# TG 18:1_18:1_18:3

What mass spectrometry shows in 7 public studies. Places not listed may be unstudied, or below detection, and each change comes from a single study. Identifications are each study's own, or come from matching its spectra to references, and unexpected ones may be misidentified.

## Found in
  blood plasma (Homo sapiens) | 2 studies
  skeletal muscle (Danio rerio) | 1 study
  bone (Homo sapiens) | 1 study
  brain (Mus musculus) | 1 study
  lung (Mus musculus) | 1 study
  lung (Mus musculus with Mycobacterium tuberculosis) | 1 study
  liver (Mus musculus) | 1 study

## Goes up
  diabetic kidney disease vs healthy control [blood plasma of adult human donors]: 1.8× (n=15)

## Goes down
  12 weeks after Mycobacterium tuberculosis infection vs uninfected [lung of adult female BALB/c mice]: 2.5× (n=5)